Title: Charged multivesicular body protein 4B (CHMP4B), Macaca fascicularis [A0A2K5WZD2]

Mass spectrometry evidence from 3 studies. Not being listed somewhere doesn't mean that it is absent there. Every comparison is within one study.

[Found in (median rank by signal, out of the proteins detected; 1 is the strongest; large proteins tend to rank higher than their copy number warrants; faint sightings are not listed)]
- spinal cord — rank 740 of 5200 (1 study)
- cerebral cortex — rank 970 of 5300 (1 study)
- liver — rank 2600 of 4300 (1 study)

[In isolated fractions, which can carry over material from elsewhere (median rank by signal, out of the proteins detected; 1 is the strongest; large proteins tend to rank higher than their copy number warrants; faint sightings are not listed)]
- cerebral cortex, synaptosomes — rank 390 of 7900 (1 study)